Flagellar associated protein (CHLRE_14g614850v5), Chlamydomonas reinhardtii

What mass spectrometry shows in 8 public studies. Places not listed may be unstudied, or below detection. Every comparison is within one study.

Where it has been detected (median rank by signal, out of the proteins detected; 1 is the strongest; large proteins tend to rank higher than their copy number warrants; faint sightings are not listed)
* cultured cells: rank 1800 of 3400 (5 studies, 610 to 3000)

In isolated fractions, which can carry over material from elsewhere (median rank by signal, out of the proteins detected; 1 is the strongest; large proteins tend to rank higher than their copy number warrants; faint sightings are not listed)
* cultured cells, cilia: rank 5 of 820 (1 study)
* cultured cells, extracellular vesicles: rank 20 of 1400 (1 study)
* cilia: rank 28 of 1100 (1 study)